# Rattus norvegicus Nop16 Nucleolar protein 16 [Q1RP77]

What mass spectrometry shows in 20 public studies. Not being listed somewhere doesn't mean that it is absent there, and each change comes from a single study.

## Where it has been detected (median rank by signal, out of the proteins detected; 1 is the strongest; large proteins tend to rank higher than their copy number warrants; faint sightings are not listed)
- INS-1 cells — #920 of 5000 (1 study)
- heart primordium — #1600 of 7200 (1 study)
- INS-1E cells — #1900 of 10000 (1 study)
- R28 cells — #1600 of 4200 (1 study)
- primitive heart tube — #2200 of 7100 (1 study)
- INS-1 832/13 cells — #1600 of 3200 (1 study)
- liver — #1900 of 4100 (3 studies, 1300 to 4900)
- cultured neuronal cells — #2600 of 6300 (1 study)
- neurointermediate lobe of pituitary — #3400 of 7400 (2 studies, 3100 to 3800)
- cardiomyocytes — #3100 of 4700 (2 studies, 2700 to 3500)
- cerebellum molecular layer — #3400 of 5100 (1 study)
- heart — #4000 of 6400 (3 studies, 1200 to 4100)
- bone marrow mesenchymal stromal cells — #4500 of 7300 (1 study)

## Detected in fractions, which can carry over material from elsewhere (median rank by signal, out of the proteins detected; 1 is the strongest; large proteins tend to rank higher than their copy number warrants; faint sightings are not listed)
- INS-1E cells, nucleus — #490 of 9300 (1 study)
- L6 myoblasts, membranes — #620 of 6200 (1 study)
- liver, microsomes — #1400 of 5400 (1 study)
- INS-1E cells, membranes — #2200 of 9300 (1 study)

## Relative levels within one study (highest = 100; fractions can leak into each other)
- fractions of INS-1E cells: nucleus 100, whole 11, membranes 9, cytoplasm 3

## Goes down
- 3 days of differentiation vs undifferentiated myoblasts [membrane-enriched fraction of rat L6 myoblast cell line differentiated into myotubes]: 1.7x (n=3)
- 7-day myotubes vs undifferentiated myoblasts [membrane-enriched fraction of rat L6 myoblast cell line differentiated into myotubes]: 1.8x (n=3)

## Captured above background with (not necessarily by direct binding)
- Lys63-ubiquitin pull-down vs control pull-down [pull-downs from primary rat cortical neuron cultures]: quantified only in K63 ubiquitin (n=3)

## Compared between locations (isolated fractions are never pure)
- defect callus with scaffold vs contralateral bone, diabetic rats, 21 days [femoral bone tissue of rats]: 1.9x higher (n=4)
- cytoplasm vs total lysate [Rattus norvegicus INS-1E cells]: 4.7x lower (n=3)
- nucleus vs total lysate [Rattus norvegicus INS-1E cells]: 8.1x higher (n=3)